Akkermansia muciniphila rpsN – Small ribosomal subunit protein uS14

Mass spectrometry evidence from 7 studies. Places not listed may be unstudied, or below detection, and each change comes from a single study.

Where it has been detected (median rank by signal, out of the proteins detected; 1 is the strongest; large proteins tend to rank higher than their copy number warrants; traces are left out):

* cultured cells	#190 of 1300 (5 studies, 78 to 750)
* feces (Mus musculus with Bacteroides caecimuris with Akkermansia muciniphila)	#1700 of 3900 (1 study)

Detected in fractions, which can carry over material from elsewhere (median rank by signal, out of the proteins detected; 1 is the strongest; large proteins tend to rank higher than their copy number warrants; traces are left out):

* cultured cells, extracellular vesicles	#70 of 1200 (1 study)
* cultured cells, EV-free supernatant	#190 of 1000 (1 study)

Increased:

* added Akkermansia muciniphila vs Bacteroides caecimuris alone, in control mice — feces of gnotobiotic mice colonized with Bacteroides caecimuris — quantified only in wild type, +Akkermansia (n=6)
* added Akkermansia muciniphila vs Bacteroides caecimuris alone, in Hsp60-deleted mice — feces of gnotobiotic mice colonized with Bacteroides caecimuris — quantified only in Hsp60 deletion, +Akkermansia (n=6)